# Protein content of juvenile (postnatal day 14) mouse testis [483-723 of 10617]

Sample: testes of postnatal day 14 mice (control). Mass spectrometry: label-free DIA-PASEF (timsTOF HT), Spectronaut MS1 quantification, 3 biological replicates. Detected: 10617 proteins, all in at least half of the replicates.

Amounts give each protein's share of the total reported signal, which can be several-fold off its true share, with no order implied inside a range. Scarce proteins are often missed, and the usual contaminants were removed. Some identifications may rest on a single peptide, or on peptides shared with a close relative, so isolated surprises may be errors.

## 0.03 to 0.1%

| gene | name |
| --- | --- |
| Acsbg1 | Long-chain-fatty-acid--CoA ligase ACSBG1 |
| Akr1a1 | Aldo-keto reductase family 1 member A1 |
| Akr1b10 | Aldo-keto reductase family 1, member B10 (aldose reductase) |
| Aldh6a1 | Methylmalonate-semialdehyde/malonate-semialdehyde dehydrogenase [acylating], mitochondrial |
| Anxa2 | Annexin A2 |
| Ap4e1 | AP-4 complex subunit epsilon-1 |
| Api5 | Apoptosis inhibitor 5 |
| Atp5po | ATP synthase peripheral stalk subunit OSCP, mitochondrial |
| Avl9 | Late secretory pathway protein AVL9 homolog |
| Brwd1 | Bromodomain and WD repeat-containing protein 1 |
| C3 | Complement C3 |
| Capzb | F-actin-capping protein subunit beta |
| Ccdc88a | Girdin |
| Chpf | Chondroitin sulfate synthase 2 |
| Clta | Clathrin light chain |
| Cndp2 | Cytosolic non-specific dipeptidase |
| Cnpy2 | Protein canopy homolog 2 |
| Crmp1 | Dihydropyrimidinase-related protein 1 |
| Csde1 | Cold shock domain-containing protein E1 |
| Ddah2 | Putative hydrolase DDAH2 |
| Ddx39a | ATP-dependent RNA helicase DDX39A |
| Ddx4 | RNA helicase |
| Dpysl3 | Dihydropyrimidinase-related protein 3 |
| Eif1b | Eukaryotic translation initiation factor 1b |
| Eif4e | Eukaryotic translation initiation factor 4E |
| Erp44 | Endoplasmic reticulum resident protein 44 |
| Fabp3 | Fatty acid-binding protein, heart |
| Fasn | Fatty acid synthase |
| Fkbp3 | Peptidyl-prolyl cis-trans isomerase FKBP3 |
| Fkbp6 | Inactive peptidyl-prolyl cis-trans isomerase FKBP6 |
| Glud1 | Glutamate dehydrogenase 1, mitochondrial |
| Gmfb | Glia maturation factor beta |
| Gnb1 | Guanine nucleotide-binding protein G(I)/G(S)/G(T) subunit beta-1 |
| Gnpda1 | Glucosamine-6-phosphate deaminase 1 |
| Golgb1 | Golgi autoantigen, golgin subfamily b, macrogolgin 1 |
| Grhpr | Glyoxylate reductase/hydroxypyruvate reductase |
| Gspt2 | Eukaryotic peptide chain release factor GTP-binding subunit ERF3B |
| Hspa4l | Heat shock 70 kDa protein 4L |
| Iah1 | Isoamyl acetate-hydrolyzing esterase 1 homolog |
| Ighg2b | Immunoglobulin heavy constant gamma 2B |
| Ilf3 | Interleukin enhancer-binding factor 3 |
| Impdh2 | Inosine-5'-monophosphate dehydrogenase 2 |
| Kiaa1210 | Acrosomal protein KIAA1210 |
| Kif21a | Kinesin-like protein KIF21A |
| Lamp2 | Lysosome-associated membrane glycoprotein 2 |
| Lrpap1 | Alpha-2-macroglobulin receptor-associated protein |
| Mapk8ip3 | C-Jun-amino-terminal kinase-interacting protein 3 |
| Mapre1 | Microtubule-associated protein RP/EB family member 1 |
| Marcksl1 | MARCKS-related protein |
| Mcm2 | DNA replication licensing factor MCM2 |
| Mcm5 | DNA replication licensing factor MCM5 |
| Mesd | LRP chaperone MESD |
| Mon2 | Protein MON2 homolog |
| Mrc2 | C-type mannose receptor 2 |
| Myh11 | Myosin-11 |
| Nid1 | Nidogen-1 |
| Nudt21 | Cleavage and polyadenylation specificity factor subunit 5 |
| Nup98 | Nuclear pore complex protein Nup98-Nup96 |
| Pa2g4 | Proliferation-associated protein 2G4 |
| Pdha2 | Pyruvate dehydrogenase E1 component subunit alpha, testis-specific form, mitochondrial |
| Pdhb | Pyruvate dehydrogenase E1 component subunit beta, mitochondrial |
| Phb1 | Prohibitin 1 |
| Piwil1 | Piwi-like protein 1 |
| Polr3a | DNA-directed RNA polymerase subunit |
| Ppid | Peptidyl-prolyl cis-trans isomerase D |
| Ppp2r1a | Serine/threonine-protein phosphatase 2A 65 kDa regulatory subunit A alpha isoform |
| Prxl2a | Peroxiredoxin-like 2A |
| Psma2 | Proteasome subunit alpha type-2 |
| Psma3 | Proteasome subunit alpha type-3 |
| Psmb4 | Proteasome subunit beta type-4 |
| Psme2 | Proteasome activator complex subunit 2 |
| Qdpr | Dihydropteridine reductase |
| Rab1b | Ras-related protein Rab-1B |
| Rad50 | DNA repair protein RAD50 |
| Rbbp4 | Histone-binding protein RBBP4 |
| Rbp1 | Retinol-binding protein 1 |
| Rpl13 | Large ribosomal subunit protein eL13 |
| Rpl17 | Large ribosomal subunit protein uL22 |
| Rpl19 | Large ribosomal subunit protein eL19 |
| Rpl27a | Large ribosomal subunit protein uL15 |
| Rpl7a | Large ribosomal subunit protein eL8 |
| Rpn1 | Dolichyl-diphosphooligosaccharide--protein glycosyltransferase subunit 1 |
| Rps15a | Small ribosomal subunit protein uS8 |
| Rps23 | Small ribosomal subunit protein uS12 |
| Rps6 | Small ribosomal subunit protein eS6 |
| Rps9 | Small ribosomal subunit protein uS4 |
| Sec31a | Protein transport protein Sec31A |
| Septin2 | Septin-2 |
| Slc7a6os | Probable RNA polymerase II nuclear localization protein SLC7A6OS |
| Snrpd2 | Small nuclear ribonucleoprotein Sm D2 |
| Snrpg | Small nuclear ribonucleoprotein G |
| Snu13 | NHP2-like protein 1 |
| Specc1l | Cytospin-A |
| Sptan1 | Spectrin alpha chain, non-erythrocytic 1 |
| Srsf4 | Serine/arginine-rich splicing factor 4 |
| Sucla2 | Succinate--CoA ligase [ADP-forming] subunit beta, mitochondrial |
| Tnrc6b | Trinucleotide repeat-containing gene 6B protein |
| Tst | Thiosulfate sulfurtransferase |
| Tubb2a | Tubulin beta-2A chain |
| Tufm | Elongation factor Tu, mitochondrial |
| Txndc17 | Thioredoxin domain-containing protein 17 |
| Uba1y | Ubiquitin-like modifier-activating enzyme 1 Y |
| Uba2 | SUMO-activating enzyme subunit 2 |
| Uba6 | Ubiquitin-like modifier-activating enzyme 6 |
| Ube2d2 | Ubiquitin-conjugating enzyme E2 D2 |
| Ubxn1 | UBX domain-containing protein 1 |
| Usp14 | Ubiquitin carboxyl-terminal hydrolase 14 |
| Usp24 | Ubiquitin carboxyl-terminal hydrolase 24 |

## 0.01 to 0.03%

| gene name | protein name |
| --- | --- |
| Aars1 | Alanine--tRNA ligase, cytoplasmic |
| Acaa1a | 3-ketoacyl-CoA thiolase A, peroxisomal |
| Acat2 | Acetyl-CoA acetyltransferase, cytosolic |
| Acp1 | Low molecular weight phosphotyrosine protein phosphatase |
| Actr3 | Actin-related protein 3 |
| Aldh7a1 | Alpha-aminoadipic semialdehyde dehydrogenase |
| Ap2m1 | AP-2 complex subunit mu |
| Apex1 | DNA repair nuclease/redox regulator APEX1 |
| Btf3l4 | Transcription factor BTF3 homolog 4 |
| Bub3 | Mitotic checkpoint protein BUB3 |
| Capza1 | F-actin-capping protein subunit alpha-1 |
| Cbx1 | Chromobox protein homolog 1 |
| Ccar2 | Cell cycle and apoptosis regulator protein 2 |
| Ckb | Creatine kinase B-type |
| Cntrl | Centriolin |
| Col1a2 | Collagen alpha-2(I) chain |
| Col6a3 | Collagen, type VI, alpha 3 |
| Dbndd1 | Dysbindin domain-containing protein 1 |
| Dcn | Decorin |
| Ddb1 | DNA damage-binding protein 1 |
| Decr1 | 2,4-dienoyl-CoA reductase [(3E)-enoyl-CoA-producing], mitochondrial |
| Dhrs11 | Dehydrogenase/reductase SDR family member 11 |
| Dlst | Dihydrolipoyllysine-residue succinyltransferase component of 2-oxoglutarate dehydrogenase complex, mitochondrial |
| Dmc1 | Meiotic recombination protein DMC1/LIM15 homolog |
| Dnaja2 | DnaJ homolog subfamily A member 2 |
| Echs1 | Enoyl-CoA hydratase, mitochondrial |
| Eif1 | Eukaryotic translation initiation factor 1 |
| Eif2s2 | Eukaryotic translation initiation factor 2 subunit 2 |
| Eif3f | Eukaryotic translation initiation factor 3 subunit F |
| Eif3l | Eukaryotic translation initiation factor 3 subunit L |
| Eif4a3 | Eukaryotic initiation factor 4A-III |
| Farsb | Phenylalanine--tRNA ligase beta subunit |
| Fbxl18 | F-box and leucine-rich repeat protein 18 |
| Fhl1 | Four and a half LIM domains protein 1 |
| Fkbp10 | Peptidyl-prolyl cis-trans isomerase FKBP10 |
| Fyco1 | FYVE and coiled-coil domain-containing protein 1 |
| Gatc | Glutamyl-tRNA(Gln) amidotransferase subunit C, mitochondrial |
| Gm20521 | Predicted gene 20521 |
| Got2 | Aspartate aminotransferase, mitochondrial |
| Gsr | Glutathione reductase, mitochondrial |
| Gsta2 | Glutathione S-transferase A2 |
| Hdgf | Hepatoma-derived growth factor |
| Hnrnph1 | Heterogeneous nuclear ribonucleoprotein H |
| Hnrnpul2 | Heterogeneous nuclear ribonucleoprotein U-like protein 2 |
| Hprt1 | Hypoxanthine-guanine phosphoribosyltransferase |
| Hspa1b | Heat shock 70 kDa protein 1B |
| Idh2 | Isocitrate dehydrogenase [NADP], mitochondrial |
| Ilf2 | Interleukin enhancer-binding factor 2 |
| Ivd | Isovaleryl-CoA dehydrogenase, mitochondrial |
| Jcad | Junctional cadherin 5-associated protein |
| Kpna2 | Importin subunit alpha-1 |
| Kpnb1 | Importin subunit beta-1 |
| Lasp1 | LIM and SH3 domain protein 1 |
| Lsm2 | U6 snRNA-associated Sm-like protein LSm2 |
| Magoh | Protein mago nashi homolog |
| Mcm3 | DNA replication licensing factor MCM3 |
| Mia3 | Transport and Golgi organization protein 1 homolog |
| Mov10l1 | Moloney leukemia virus 10-like 1 protein |
| Mttp | Microsomal triglyceride transfer protein large subunit |
| Myh10 | Myosin-10 |
| Myl12b | Myosin regulatory light chain 12B |
| Napa | Alpha-soluble NSF attachment protein |
| Narf | Nuclear prelamin A recognition factor |
| Naxe | NAD(P)H-hydrate epimerase |
| Ndrg4 | Protein NDRG4 |
| Ndufa4 | Cytochrome c oxidase subunit NDUFA4 |
| Nedd8 | Ubiquitin-like protein NEDD8 |
| Neo1 | Neogenin |
| Nono | Non-POU domain-containing octamer-binding protein |
| Ogdh | 2-oxoglutarate dehydrogenase complex component E1 |
| Pgp | Glycerol-3-phosphate phosphatase |
| Pnkp | Bifunctional polynucleotide phosphatase/kinase |
| Polr3b | DNA-directed RNA polymerase III subunit RPC2 |
| Prkacb | cAMP-dependent protein kinase catalytic subunit beta |
| Prrc2b | Protein PRRC2B |
| Psmc1 | 26S proteasome regulatory subunit 4 |
| Psmc2 | 26S proteasome regulatory subunit 7 |
| Psmd11 | 26S proteasome non-ATPase regulatory subunit 11 |
| Pspc1 | Paraspeckle component 1 |
| Puf60 | Poly(U)-binding-splicing factor PUF60 |
| Pygm | Glycogen phosphorylase, muscle form |
| Rab2a | Ras-related protein Rab-2A |
| Rab7b | Ras-related protein Rab-7b |
| Rad23a | UV excision repair protein RAD23 homolog A |
| Rbm42 | RNA-binding protein 42 |
| Rcn2 | Reticulocalbin-2 |
| Rhoc | Rho-related GTP-binding protein RhoC |
| Rnh1 | Ribonuclease inhibitor |
| Rpl13a | Large ribosomal subunit protein uL13 |
| Rpl26 | Large ribosomal subunit protein uL24 |
| Rpl27 | Large ribosomal subunit protein eL27 |
| Rpl3 | Large ribosomal subunit protein uL3 |
| Rpl36a | Large ribosomal subunit protein eL42 |
| Rpl38 | Large ribosomal subunit protein eL38 |
| Rpl7 | Large ribosomal subunit protein uL30 |
| Rpl8 | Large ribosomal subunit protein uL2 |
| Rps11 | Small ribosomal subunit protein uS17 |
| Rps24 | Small ribosomal subunit protein eS24 |
| Rps27l | Small ribosomal subunit protein eS27-like |
| Rtn4 | Reticulon-4 |
| Sec61b | Protein transport protein Sec61 subunit beta |
| Sel1l | Protein sel-1 homolog 1 |
| Septin7 | Septin-7 |
| Serpinc1 | Antithrombin-III |
| Serpinf2 | Alpha-2-antiplasmin |
| Sfpq | Splicing factor, proline- and glutamine-rich |
| Sh3bgrl | Adapter Sh3bgrl |
| Sh3bgrl3 | SH3 domain-binding glutamic acid-rich-like protein 3 |
| Snrnp200 | U5 small nuclear ribonucleoprotein 200 kDa helicase |
| Snrpa1 | U2 small nuclear ribonucleoprotein A' |
| Srsf10 | Serine/arginine-rich splicing factor 10 |
| Srsf6 | Serine/arginine-rich splicing factor 6 |
| Stim1 | Stromal interaction molecule 1 |
| Suclg2 | Succinate--CoA ligase [GDP-forming] subunit beta, mitochondrial |
| Syne2 | Nesprin-2 |
| Tagln2 | Transgelin-2 |
| Terf2 | Telomeric repeat-binding factor 2 |
| Tln2 | Talin-2 |
| Top2b | DNA topoisomerase 2-beta |
| Tpm2 | Tropomyosin beta chain |
| Trmt112 | Multifunctional methyltransferase subunit TRM112-like protein |
| Trmt2a | tRNA (uracil-5-)-methyltransferase homolog A |
| Txndc5 | Thioredoxin domain-containing protein 5 |
| Txnl1 | Thioredoxin-like protein 1 |
| Ube2i | SUMO-conjugating enzyme UBC9 |
| Ube2l3 | Ubiquitin-conjugating enzyme E2 L3 |
| Ube2t | Ubiquitin-conjugating enzyme E2 T |
| Uqcrb | Cytochrome b-c1 complex subunit 7 |
| Uqcrfs1 | Cytochrome b-c1 complex subunit Rieske, mitochondrial |
| Usp5 | Ubiquitin carboxyl-terminal hydrolase |
| Vdac3 | Non-selective voltage-gated ion channel VDAC3 |
| Wdr77 | Methylosome protein WDR77 |
| Xpnpep1 | Xaa-Pro aminopeptidase 1 |